== QCT (Glutaminyl-peptide cyclotransferase) in Arabidopsis thaliana ==

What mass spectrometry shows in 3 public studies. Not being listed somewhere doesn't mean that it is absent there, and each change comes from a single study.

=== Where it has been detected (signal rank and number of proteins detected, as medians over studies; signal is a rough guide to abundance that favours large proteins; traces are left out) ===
• seed: rank 4200 of 7800 (1 study)

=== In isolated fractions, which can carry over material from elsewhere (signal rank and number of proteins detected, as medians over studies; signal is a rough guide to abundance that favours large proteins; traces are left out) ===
• leaf apoplast, apoplastic fluid (Arabidopsis thaliana with Albugo candida): rank 530 of 2000 (1 study)

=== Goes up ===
• lon1-1 mutant vs wild type Col-0, in 8-day-old dark-grown seedlings of Arabidopsis thaliana: 1.7× (n=3)